rplL (Large ribosomal subunit protein bL12) in Bacillus subtilis [P02394]

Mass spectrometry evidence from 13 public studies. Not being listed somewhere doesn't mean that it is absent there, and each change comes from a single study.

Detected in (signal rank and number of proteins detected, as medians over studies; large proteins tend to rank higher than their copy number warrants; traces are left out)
  cultured cells — #11 of 1600 (7 studies, 1 to 34)
  spores and germinating cells — #20 of 1500 (1 study)
  spores — #130 of 1500 (2 studies, 32 to 230)

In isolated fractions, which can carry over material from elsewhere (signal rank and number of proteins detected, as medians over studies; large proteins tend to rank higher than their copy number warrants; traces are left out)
  cultured cells, soluble fraction — #2 of 1700 (1 study)
  cultured cells, cytosol — #42 of 930 (2 studies, 1 to 82)
  cultured cells, culture medium — #160 of 1300 (1 study)

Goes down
  3% ethanol (60 min) vs untreated, in Bacillus subtilis PY79 wild-type cells: 1.8× (n=3)
  transition phase vs late exponential phase, wild type, in Bacillus subtilis 168 cells grown in LB: 1.6× (n=4)
  transition phase vs late exponential phase, ymcA deletion, in Bacillus subtilis 168 cells grown in LB: 1.9× (n=4)